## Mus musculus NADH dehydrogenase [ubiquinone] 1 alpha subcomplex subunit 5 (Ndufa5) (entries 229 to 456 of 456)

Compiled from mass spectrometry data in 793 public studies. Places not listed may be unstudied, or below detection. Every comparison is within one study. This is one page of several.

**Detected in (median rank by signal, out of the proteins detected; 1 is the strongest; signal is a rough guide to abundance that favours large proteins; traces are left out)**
• pancreatic epithelial cells | no. 2300 of 5400 (1 study)
• spermatocytes | no. 2600 of 7000 (1 study)
• 1-cell embryo | no. 1600 of 2500 (1 study)
• calvaria | no. 2100 of 4600 (1 study)
• cardiac endothelial cells | no. 1500 of 2100 (1 study)
• bone marrow-derived dendritic cells (Mus musculus with Murine coronavirus) | no. 1600 of 2600 (1 study)
• blastocyst | no. 2100 of 4400 (3 studies, 2100 to 4000)
• RAW264.7 cells (Mus musculus with Streptococcus suis) | no. 1700 of 2800 (1 study)
• NSC-34 cells | no. 2600 of 6300 (1 study)
• tenocytes | no. 2500 of 6200 (1 study)
• liver sinusoidal endothelial cells | no. 2600 of 6500 (1 study)
• fibroblasts | no. 2600 of 6400 (2 studies, 2400 to 2800)
• muscle satellite cells | no. 1700 of 2700 (1 study)
• J774A.1 cells | no. 2500 of 5900 (1 study)
• activated B cells | no. 2900 of 7800 (2 studies, 2500 to 3400)
• thoracic aorta | no. 2200 of 4400 (2 studies, 460 to 3900)
• colon (Mus musculus with Citrobacter rodentium) | no. 2300 of 4700 (1 study)
• cancer-associated fibroblasts | no. 2500 of 5500 (1 study)
• preosteoclasts | no. 2500 of 5600 (1 study)
• LM3 cells | no. 2600 of 5800 (1 study)
• somites | no. 3000 of 7500 (1 study)
• forepaw | no. 2000 of 3500 (1 study)
• anterior presomitic mesoderm | no. 3000 of 7500 (1 study)
• reprogrammed hepatocytes | no. 2200 of 3800 (1 study)
• immortalized macrophages | no. 2500 of 4900 (1 study)
• T cells | no. 2800 of 6100 (3 studies, 2200 to 3000)
• mesangial cells | no. 2100 of 3500 (1 study)
• fetal liver HSPCs | no. 2200 of 3800 (1 study)
• embryo head | no. 3100 of 7400 (1 study)
• muscle stem cells | no. 2800 of 5900 (2 studies, 1400 to 4200)
• lung fibroblasts | no. 3100 of 7100 (1 study)
• morula | no. 2100 of 3300 (1 study)
• cytotoxic T cells | no. 3000 of 6600 (5 studies, 2000 to 4100)
• neocortex | no. 2700 of 5100 (1 study)
• IMG microglial cells | no. 3300 of 7700 (2 studies, 2800 to 3800)
• Hoxb8 progenitor cells | no. 2700 of 4800 (1 study)
• posterior presomitic mesoderm | no. 3300 of 7400 (1 study)
• C2C12 cells | no. 3000 of 6100 (2 studies, 3000 to 3100)
• skin fibroblasts | no. 2900 of 5400 (1 study)
• LLC cells | no. 2900 of 5500 (1 study)
• embryo | no. 3000 of 5400 (2 studies, 2700 to 3300)
• MEF cells | no. 3000 of 5100 (1 study)
• head | no. 3200 of 5800 (1 study)
• glomerular endothelial cells | no. 2700 of 4000 (1 study)
• CGR8 cells | no. 3300 of 6000 (1 study)
• Th2 cells | no. 3600 of 7200 (2 studies, 2800 to 4500)
• Pfa1 cells | no. 2700 of 4100 (1 study)
• Hoxb8-derived neutrophils | no. 2700 of 3900 (1 study)
• gastruloids | no. 3100 of 5000 (1 study)
• ML-1 cells | no. 3700 of 7000 (1 study)
• B16 cells | no. 3400 of 5600 (1 study)
• BMA3.1A7 cells | no. 3400 of 5500 (1 study)
• lymph node T cells | no. 3800 of 7000 (1 study)
• MII oocytes | no. 3400 of 5200 (2 studies)
• E0771 cells | no. 3700 of 6000 (1 study)
• paw skin | no. 4000 of 6900 (2 studies, 2800 to 5200)
• late 1-cell embryo | no. 3500 of 5200 (2 studies, 3400 to 3500)
• NIH-3T3 cells | no. 4000 of 6800 (2 studies, 3500 to 4400)
• late 2-cell embryo | no. 3500 of 5200 (2 studies, 3400 to 3600)
• mast cells | no. 4200 of 6600 (1 study)
• hepatoma cells | no. 5000 of 8600 (1 study)
• podocytes | no. 4800 of 7400 (1 study)
• kidney glomerulus | no. 5300 of 8800 (1 study)
• mammary xenograft tumor (Homo sapiens with Mus musculus) | no. 5200 of 8100 (1 study)

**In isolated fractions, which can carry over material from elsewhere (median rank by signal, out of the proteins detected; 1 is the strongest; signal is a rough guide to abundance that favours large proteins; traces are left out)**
• heart, membranes | no. 160 of 3800 (2 studies, 150 to 160)
• heart, integral membranes | no. 99 of 1100 (1 study)
• heart, mitochondria | no. 96 of 890 (15 studies, middle half 60 to 110)
• skeletal muscle, mitochondria | no. 99 of 680 (2 studies, 98 to 100)
• brain, mitochondria | no. 190 of 2400 (3 studies, 26 to 230)
• brown adipose tissue, mitochondria | no. 130 of 1100 (7 studies, 87 to 570)
• heart, decellularized extracellular matrix | no. 230 of 2600 (1 study)
• kidney, mitochondria | no. 150 of 1100 (2 studies, 120 to 180)
• inferior colliculus, synaptosome-enriched P2 fraction | no. 320 of 4700 (1 study)
• cerebral cortex, synaptic membranes | no. 160 of 1100 (1 study)
• cortical neuron soma, soma | no. 380 of 5800 (1 study)
• kidney tubular epithelial cells, mitochondria | no. 220 of 1400 (1 study)
• striatum, synaptic mitochondria | no. 190 of 1000 (1 study)
• hippocampus, synaptosomes | no. 360 of 3100 (5 studies, 250 to 760)
• gastrocnemius muscle, soluble fraction | no. 450 of 4300 (1 study)
• striatum, synaptic membranes | no. 350 of 2700 (2 studies, 110 to 600)
• neocortex, polysomes | no. 310 of 2000 (1 study)
• kidney, integral membranes | no. 290 of 1700 (1 study)
• sciatic nerve, myelin | no. 230 of 1000 (1 study)
• skeletal muscle, soluble fraction | no. 410 of 3100 (1 study)
• brain and spinal cord, myelin | no. 500 of 4400 (1 study)
• brain, synaptic vesicles | no. 420 of 3100 (1 study)
• brown adipocytes, mitochondria | no. 430 of 3200 (1 study)
• liver, mitochondria | no. 340 of 1900 (6 studies, 160 to 790)
• striatum, synaptosomes | no. 710 of 7800 (1 study)
• kidney, nuclear extract | no. 680 of 7200 (1 study)
• synaptosomes | no. 390 of 2300 (2 studies, 360 to 420)
• prostate dorsolateral lobe, extracellular matrix | no. 290 of 1200 (1 study)
• skeletal muscle, integral membranes | no. 290 of 1100 (1 study)
• Engelbreth-Holm-Swarm sarcoma, extracellular matrix | no. 360 of 1600 (1 study)
• cortical neuron neurites, neurites | no. 620 of 4500 (1 study)
• GT1-7 cells, mitochondria | no. 580 of 3400 (1 study)
• cerebral cortex, synaptosomes | no. 940 of 8100 (1 study)
• frontal cortex, synaptosomes | no. 560 of 2800 (1 study)
• cerebral cortex, synaptoneurosomes | no. 840 of 5500 (2 studies, 300 to 1400)
• GT1-7 cells, light organelle pellet | no. 690 of 3500 (1 study)
• kidney, extracted fraction | no. 560 of 2300 (1 study)
• bone marrow, membranes | no. 1100 of 8500 (1 study)
• embryonic stem cells, nucleus | no. 1000 of 6700 (1 study)
• urinary bladder, integral membranes | no. 540 of 1800 (1 study)
• hippocampus, P2 membrane fraction | no. 680 of 2900 (1 study)
• forebrain, integral membranes | no. 560 of 1900 (1 study)
• liver, nuclear extract | no. 1000 of 6500 (1 study)
• brain, synaptoneurosomes | no. 870 of 4300 (1 study)
• hepatic stellate cells, membranes | no. 860 of 3900 (1 study)
• intestinal organoids, mitochondria | no. 730 of 2700 (1 study)
• liver, membranes | no. 860 of 3500 (1 study)
• tail tendon, soluble fraction | no. 750 of 2600 (1 study)
• liver, cytoplasm | no. 1400 of 6600 (1 study)
• mesothelial cells, membranes | no. 1100 of 3700 (1 study)
• brain, membranes | no. 1200 of 3900 (3 studies, 540 to 1200)
• lung, nuclear extract | no. 1800 of 7400 (1 study)
• small intestinal epithelial cells, membranes | no. 1700 of 6400 (1 study)

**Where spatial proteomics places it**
• mitochondrion | cortical neurons, liver, E14TG2a cells

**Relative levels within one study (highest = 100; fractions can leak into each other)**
• heart mitochondria 100, brown adipose tissue mitochondria 34, kidney mitochondria 27, liver mitochondria 22
• right ventricle 100, left ventricle 69, right atrium 43, left atrium 38
• heart 100, skeletal muscle 67, kidney 65, lung 56, down to spleen 33
• kidney 100, brain 73, liver 53
• kidney 100, lung 7, thymus 3, spleen 2
• muscle-tendon junction 100, skeletal muscle 97, tendon 30
• BV-2 cells 100, microglia 75, cultured microglia 27
• heart 100, skeletal muscle 31, kidney 28, brain 20, down to bone marrow 2
• dorsal spinal cord 100, dorsal root ganglion 24, sciatic nerve 13, paw skin 10
• fractions of 4T1 cells: motile vesicles 100, blebbisomes 67, 2800 g pellet 59, large extracellular vesicles 11

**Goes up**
• brain of C57BL/6J mice | 4 weeks vs 1 week of age | 2.6× (n=9)
• brown adipose tissue of mice | 12 weeks high-fat diet vs chow diet, in wild type | 1.4× (n=4)
• C2C12 mouse myoblast cells | Zbed6 knockout vs wild type | 2.1×
• primary CD4+ T cells from mice transduced with an empty vector | CD3/CD28 activation for 48 h vs non-stimulated, empty vector | 1.6× (n=4)
• CD8 T cells from spleen of mice | Ant2 knockout vs wild type | quantified only in Ant2 knockout (n=5)
• cerebellar synaptosomes of postnatal day 14 mice | Cstb knockout vs wild type | 2.1× (n=5)
• mouse embryonic fibroblasts and early iPSC colonies during reprogramming with Yamanaka factors | CYLD-deficient vs wild-type, day 3 of reprogramming | 2× (n=3)
• mouse embryonic fibroblasts and early iPSC colonies during reprogramming with Yamanaka factors | CYLD-deficient vs wild-type, day 4 of reprogramming | 1.9× (n=3)
• immortalized mouse embryonic fibroblasts | Lonp1 siRNA knockdown (48 h) vs non-targeting siRNA | quantified only in LONP1 KD (n=3)
• immortalized mouse embryonic fibroblasts | Clpp knockout plus Lonp1 knockdown vs control | quantified only in CLPP KO + LONP1 KD (n=3)
• immortalized mouse embryonic fibroblasts | Lonp1 siRNA knockdown vs non-targeting siRNA, both in Clpp knockout cells | quantified only in CLPP KO + LONP1 KD (n=3)
• mini-gut organoids grown from mouse Lgr5+ intestinal stem cells in Matrigel | differentiated enterocyte-like state (Wnt inhibition with IWP-2) vs crypt-like state (Wnt stimulation with CHIR99021) | 1.7× (n=3)
• mini-gut organoids grown in Matrigel from mouse Lgr5+ intestinal stem cells | differentiated (Wnt inhibition, IWP-2) vs crypt-like (Wnt stimulation, CHIR99021) | 1.7× (n=3)
• kidney of C57BL/6J mice | 4 weeks vs 1 week of age | 3.2× (n=10)
• leukemia stem cell-enriched GFP+Kit+ bone marrow cells from mice transplanted with LSK cells transduced with an oncogene | AML1-ETO-driven vs MLL-AF9-driven leukemia | 1.7× (n=4)
• cultured primary mouse mast cells | IgE and IL-33 vs untreated | 1.7× (n=4)
• cultured primary mouse mast cells | IgE, IL-4 and IL-33 vs untreated | 1.8× (n=4)
• oocyte-like cells (mini-oocytes) induced in culture from mouse embryonic stem cells vs fully grown oocytes collected from ovaries of mice | 4F mini-oocytes (day 21) vs in vivo fully grown oocytes | 1.6× (n=3)
• primary hepatocytes isolated from liver of adult male C57BL/6NTac mice and 2D-cultured vs liver of adult male C57BL/6NTac mice | 24 h 2D culture of primary hepatocytes vs whole liver | 1.7× (n=8)
• subcutaneous white adipose tissue of male C57BL/6J mice | cold (5 °C) vs thermoneutral (30 °C), 3 weeks | 4.4× (n=5)
• superior mesenteric artery of 14-week-old mice | smooth muscle-specific LRP1 knockout vs wild type | 1.9× (n=4)

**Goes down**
• membrane fraction of bone marrow cells from INR leukemic mice co-cultured with bone marrow endothelial cells | Compound 27 Elovl1 inhibitor (7 days) vs vehicle | 3.6× (n=3)
• bone marrow-derived macrophages from mice | LPS (24 h) vs untreated, wild type | 2.7× (n=3)
• brown adipose tissue of adult mice | germline Ucp1 knockout vs wild type | 2.2× (n=8)
• CD8+ T cells from wild-type mice | CD3/CD28 stimulation for 48 h vs not stimulated, Foxk1 knockout | 1.7× (n=4)
• cerebellum of adult mice | insulin glargine vs vehicle, in Atm knockout | 1.6× (n=3)
• isolated colonic epithelial cells of mice | Citrobacter rodentium infection (14 days) vs uninfected, in epithelial Dhps-deleted mice | 1.5× (n=3)
• isolated colonic epithelial cells of mice | epithelial Dhps deletion vs floxed control, both infected with Citrobacter rodentium | 1.5× (n=3)
• EpCAM+ colonic epithelial cells sorted from distal colon of C57BL/6 mice | wild-type C. rodentium-attached cells (6 dpi) vs uninfected | 1.7× (n=3)
• EpCAM+ colonic epithelial cells sorted from distal colon of C57BL/6 mice | CRM12 C. rodentium-attached cells (6 dpi) vs uninfected | 1.5× (n=3)
• in vitro activated cytotoxic T lymphocytes from mouse, maintained in IL-2 | Usp30 knockout vs wild type, IL-2 maintained | 3.3× (n=4)
• in vitro activated cytotoxic T lymphocytes from mouse, maintained in IL-2 | Usp30 knockout vs wild type, both restimulated with anti-CD3 for 4.5 h | 3.1× (n=4)
• in vitro activated cytotoxic T lymphocytes from mouse, maintained in IL-2 | Usp30 knockout vs wild type, both restimulated with anti-CD3 for 4.5 h plus cycloheximide | 6.1× (n=4)
• in vitro activated cytotoxic T lymphocytes from mouse, maintained in IL-2 | cycloheximide vs none, during 4.5 h anti-CD3 restimulation, Usp30 knockout | 2.2× (n=4)
• epididymal visceral white adipose tissue of mice | 4 weeks high-fat diet then 4 weeks chow vs 8 weeks regular chow | 2.5× (n=5)
• heart mitochondria isolated from 17-week-old mice | Clpp knockout vs wild type | 1.9× (n=3)
• ultrapure mitochondria isolated from hearts of 11-week-old mice | Ssbp1 knockout vs control | 3.4× (n=5)
• ultrapure mitochondria isolated from hearts of 17-week-old mice | Ssbp1 knockout vs control | 5.6× (n=5)
• heart tissue of mice | heterozygous Chchd10 mutant knock-in vs wild type | 2.1× (n=4)
• heart of young mice | cardiac-specific Cox10 knockout vs wild type | 1.4× (n=5)
• Percoll-purified mitochondria from hearts of mice | Polrmt knockout vs control | 3.6× (n=9)
• Percoll-purified mitochondria from hearts of mice | Tfam knockout vs control | 6.1× (n=2)
• Percoll-purified mitochondria from hearts of mice | Mterf4 knockout vs control | 8.3× (n=4)
• Percoll-purified mitochondria from hearts of mice | Twnk knockout vs control | 2.9× (n=3)
• Percoll-purified mitochondria from hearts of mice | Lrpprc knockout vs control at 7 weeks of age | 1.6× (n=4)
• heart tissue of mice | Barth syndrome model vs wild type, both given solvent | 2.3× (n=3)
• heart of mice fed regular chow or nicotinamide riboside chow | Taz knockout vs wild type, both on regular chow | 2.1× (n=6)
• NP-40 soluble fraction of left ventricles of 14-17 week old mice | Rbm20 P635L knock-in vs wild type | 1.4× (n=6)
• left ventricular heart tissue of mice with cardiomyocyte-selective Rhot1/2 deletion or controls | cardiomyocyte Rhot1/2 knockout vs control, at 4 weeks of age | 1.6× (n=6)
• immortalized adult-derived mouse microglial (IMG) cells | LPS (24 h) vs untreated, in Kdm5b knockout cells | 1.5× (n=3)
• immortalized bone-marrow-derived macrophages from mice | Pam3CSK4 (100 ng/mL, 6 h) vs untreated | 2.8× (n=3)
• immortalized bone-marrow-derived macrophages from mice | extracellular Kdo2-lipid A (1 ng/mL, 24 h) vs untreated | 2.3× (n=3)
• immortalized bone-marrow-derived macrophages from mice | Pam3CSK4 priming then transfected Kdo2-lipid A vs untreated | 2.4× (n=3)
• immortalized bone-marrow-derived macrophages from mice | Pam3CSK4 priming then transfected lipid IVa vs untreated | 3.7× (n=3)
• inguinal white adipose tissue of adult male C57BL/6J mice | high-fat diet-induced obesity vs chow-fed control | 1.9× (n=5)
• intestinal epithelial cells isolated from the colon of mice | wild-type Citrobacter rodentium infection vs uninfected | 1.5× (n=2)
• kidney of adult mice | unilateral ureteral obstruction vs sham operation | 4.3× (n=5)
• mitochondria isolated from liver of adult C3H/HeJ mice | DEN-induced tumor vs nontumor tissue of DEN-treated mice | 1.7× (n=9)
• liver of BALB/c nude mice | SEKI melanoma xenograft cachexia vs tumour-free controls, females | 1.4× (n=2)
• liver tissue of adult male C57BL/6N mice on a chow diet | IMT vs vehicle, both on a chow diet | 2× (n=3)
• liver tissue of adult male C57BL/6N mice on a high-fat diet | IMT vs vehicle, both on a high-fat diet | 1.9× (n=3)
• ultrapure mitochondria isolated from liver of adult male C57BL/6N mice on a chow diet | IMT vs vehicle, both on a chow diet | 1.8× (n=3)
• ultrapure mitochondria isolated from liver of adult male C57BL/6N mice on a high-fat diet | IMT vs vehicle, both on a high-fat diet | 2× (n=3)
• peptidisc membrane protein library from liver of mice | high-fat diet with ethanol in drinking water vs untreated | 1.5× (n=3)
• mouse macrophages in culture | Neisseria OMVs (50 µg/mL, 24 h) vs PBS | 2.2× (n=3)
• purified monocytic myeloid-derived suppressor cells differentiated ex vivo from bone marrow of C57BL/6 mice vs ex vivo differentiated bone marrow-derived myeloid cells of C57BL/6 mice cultured in B16F0-MCSF conditioned medium | monocytic MDSC vs TAM | 19× (n=3)
• prostate tissue of mice | hormone pellet (8 weeks) vs untreated | 3.3× (n=7)
• sciatic nerve tissue of adult mice | high-pain neuromas vs uninjured intact nerves | 1.3× (n=6)
• skeletal muscle of C57BL/6N mice | CAG-TFAM overexpression vs control | 4.4× (n=4)
• laser-microdissected type I fibers of soleus and tibialis anterior muscle from mice | homozygous R349P desmin knock-in vs wild type, type I fibers | 9.3× (n=3)
• flow-sorted splenic CD4+ T cells from Plasmodium chabaudi-infected mice at day 6 of infection | activated (CD11a-positive) vs control (CD11a-negative) CD4+ T cells, in wild-type mice | 1.7× (n=3)
• visceral white adipose tissue of adult male C57BL/6 mice | high-fat diet vs control diet | 1.7× (n=6)

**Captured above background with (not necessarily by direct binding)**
• APEX2 proximity-labelling streptavidin pull-downs from mouse C2C12 myoblasts | Twinkle-K320E-APEX2 vs empty vector | quantified only in K320E-APEX2 (n=3)

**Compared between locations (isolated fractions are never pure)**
• extracellular vesicles from mouse 4T1 breast cancer cells | MoVes vs small EVs | quantified only in MoVes (n=3)
• extracellular vesicles from mouse 4T1 breast cancer cells | MoVes vs large EVs | 7.8× higher (n=3)
• Mus musculus | isolated brain endothelial cells vs full brain tissue | 1.6× lower (n=4)
• Mus musculus synaptic membranes | cerebellum vs hippocampus, males | 2.5× higher (n=4)
• Mus musculus | dorsal spinal cord vs dorsal root ganglia | 4.3× higher (n=6)
• FACS-sorted cells from mouse embryonic stem cell-derived gastruloids | BFP-positive vs reporter-negative cells | 1.7× lower (n=3)
• Mus musculus mitochondria | heart vs brown adipose tissue | 3.2× higher (n=5)
• Mus musculus | kidney vs brain | 1.4× higher (n=2)
• Mus musculus nuclear extract | kidney vs liver, ZT4 | 1.7× higher (n=3)
• Mus musculus nuclear extract | kidney vs liver, ZT7 | 4.2× higher (n=3)
• Mus musculus nuclear extract | kidney vs liver, ZT10 | 2.1× higher (n=3)
• heart tissue of mice | left atrium vs left ventricle | 1.8× lower (n=3)
• Mus musculus | Lgr5-high cells vs Lgr5-low cells | 1.5× lower (n=12)
• Mus musculus mitochondria | liver vs heart | 4.5× lower (n=5)
• Mus musculus | liver vs kidney | 1.4× lower (n=4)
• Mus musculus | liver vs brain | 1.4× lower (n=2)
• Mus musculus | lung vs kidney | 15× lower (n=3)
• Mus musculus membranes | lung vs liver | 3.2× lower (n=3)
• Mus musculus nuclear extract | lung vs liver, ZT10 | 3.3× lower (n=3)
• Mus musculus | pDC vs cDC2 | 4.1× higher (n=4)
• Mus musculus | outer nuclear layer vs photoreceptor segments, in control mice | 5.5× lower (n=6)
• heart tissue of mice | right atrium vs right ventricle | 2.3× lower (n=3)
• Mus musculus | epithelial cell-enriched fraction vs whole jejunum tissue | 1.6× higher (n=9)
• Mus musculus T-cell blasts | exosomes vs parental cell lysate | 4× lower (n=3)
• soleus muscle of mice, dissected into parts | tendon vs central muscle | 3.3× lower (n=4)
• soleus muscle of mice, dissected into parts | tendon vs muscle-tendon junction | 3.5× lower (n=4)